Mus musculus Jaml Junctional adhesion molecule-like

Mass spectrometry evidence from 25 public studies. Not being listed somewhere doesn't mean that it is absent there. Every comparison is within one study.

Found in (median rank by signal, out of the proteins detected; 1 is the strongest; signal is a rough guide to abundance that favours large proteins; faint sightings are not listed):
- T-cell blasts: #1600 of 4100 (1 study)
- γδT17 cells: #2800 of 6100 (1 study)
- lymph node T cells: #3100 of 7000 (1 study)
- MutuDC cells: #3100 of 6400 (1 study)
- cytotoxic T cells: #3300 of 6700 (4 studies, 2900 to 3600)
- T cells: #3600 of 7400 (1 study)
- CD8+ T cells: #3700 of 6800 (7 studies, 1600 to 5300)
- CD4+ T cells: #4100 of 6100 (1 study)

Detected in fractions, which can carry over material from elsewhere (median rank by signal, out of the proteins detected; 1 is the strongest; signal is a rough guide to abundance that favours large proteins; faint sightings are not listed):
- T-cell blasts, T-cell immunological synaptosomes: #400 of 3300 (1 study)
- T-cell blasts, exosomes: #400 of 3100 (1 study)
- cytotoxic T cells, extracellular vesicles: #420 of 1500 (1 study)
- induced regulatory T cells, cell surface: #580 of 2400 (1 study)

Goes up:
- B cells purified from lymph nodes of adult C57BL/6 mice | anti-CD40 + IL-4 (40 h) vs naive | quantified only in CD40 + IL-4 (n=3)
- primary CD4+ T cells from mice transduced with an empty vector | CD3/CD28 activation for 24 h vs non-stimulated, empty vector | 2.9x (n=4)
- primary CD4+ T cells from mice transduced with an empty vector | CD3/CD28 activation for 48 h vs non-stimulated, empty vector | 1.8x (n=4)
- CD8+ T cells from wild-type mice | CD3/CD28 stimulation for 48 h vs not stimulated, Foxk1 knockout | 2.1x (n=4)
- MutuDC dendritic cell line from mouse | bafilomycin A1 vs mock | 2.7x (n=3)

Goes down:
- splenic CD23+ B cells from mice, purified and stimulated in vitro | TLR9 ligand added vs none, in wild-type B cells stimulated with anti-IgM and anti-CD40 | 1.9x (n=4)
- splenic CD23+ B cells from mice, purified and stimulated in vitro | TLR9 ligand added vs none, in Rock1 knockout B cells stimulated with anti-IgM and anti-CD40 | 1.8x (n=4)
- primary CD4+ T cells from mice transduced with a Foxk1 vector vs primary CD4+ T cells from mice transduced with an empty vector | FOXK1 overexpression vs empty vector, non-stimulated | 1.5x (n=4)
- primary CD4+ T cells from mice transduced with a Foxk1 vector vs primary CD4+ T cells from mice transduced with an empty vector | FOXK1 overexpression vs empty vector, both activated with CD3/CD28 for 24 h | 2x (n=4)
- primary CD4+ T cells from mice transduced with a Foxk1 vector vs primary CD4+ T cells from mice transduced with an empty vector | FOXK1 overexpression vs empty vector, both activated with CD3/CD28 for 48 h | 2.1x (n=4)
- in vitro activated cytotoxic T lymphocytes from mouse, maintained in IL-2 | Usp30 knockout vs wild type, IL-2 maintained | 1.7x (n=4)
- in vitro activated cytotoxic T lymphocytes from mouse, maintained in IL-2 | Usp30 knockout vs wild type, both restimulated with anti-CD3 for 4.5 h | 1.5x (n=4)
- Lin-negative leukemia stem cells sorted from spleens of leukemic mice | Slc6a6 (TauT) knockout vs wild type | 2.1x (n=5)
- cell-surface proteins captured from mouse M1 myeloid leukemia cells | MARCH1 overexpression vs control vector | quantified only in control (n=5)
- in vitro-expanded IL-17-producing γδ T cells from mouse lymph nodes | IL-1β and IL-23 (psoriatic) vs IL-7 alone (homeostatic) | 1.5x (n=12)

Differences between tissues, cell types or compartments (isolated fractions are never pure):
- Mus musculus T-cell blasts | TIS vs parental cell lysate | 14x higher (n=3)
- Mus musculus T-cell blasts | exosomes vs parental cell lysate | 23x higher (n=3)
- Mus musculus T-cell blasts | TIS vs parental cell lysate | 17x higher (n=3)
- Mus musculus T-cell blasts | exosomes vs parental cell lysate | 15x higher (n=3)